Title: Bos taurus ETFDH (Electron transfer flavoprotein-ubiquinone oxidoreductase, mitochondrial)

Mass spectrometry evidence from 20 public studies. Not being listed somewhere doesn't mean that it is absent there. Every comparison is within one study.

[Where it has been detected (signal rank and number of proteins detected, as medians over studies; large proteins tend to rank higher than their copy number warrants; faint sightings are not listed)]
• embryo | rank 160 of 1700 (1 study)
• 4-6 cell embryo | rank 180 of 1600 (1 study)
• rumen epithelium | rank 260 of 3000 (1 study)
• kidney | rank 440 of 5200 (1 study)
• 8-12 cell embryo | rank 240 of 1600 (1 study)
• liver | rank 160 of 720 (1 study)
• oocytes | rank 240 of 840 (1 study)
• sperm | rank 480 of 1700 (3 studies, 400 to 660)
• arcuate nucleus | rank 790 of 4300 (1 study)
• anterior pituitary | rank 1100 of 3800 (1 study)
• testis | rank 1300 of 4400 (1 study)
• skeletal muscle | rank 630 of 940 (1 study)
• blastocyst | rank 1000 of 2200 (2 studies, 620 to 1400)
• cumulus cells | rank 1100 of 2100 (1 study)
• granulosa cells | rank 1500 of 4100 (1 study)

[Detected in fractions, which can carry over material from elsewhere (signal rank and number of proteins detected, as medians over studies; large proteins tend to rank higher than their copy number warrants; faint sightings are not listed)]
• heart, mitochondria | rank 130 of 3500 (1 study)
• liver, membranes | rank 73 of 1000 (1 study)

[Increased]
• pregnancy month 1-2 vs estrous cycle day 8-12, in corpus luteum of German Fleckvieh dairy cows: 3.3× (n=8)
• pregnancy month >7 vs month 1-2, in corpus luteum of German Fleckvieh dairy cows: 2× (n=8)
• conventional differentiation medium vs undifferentiated myoblasts in myoblast medium, in primary bovine myoblast lines derived from skeletal muscle and expanded in culture: 1.7× (n=2)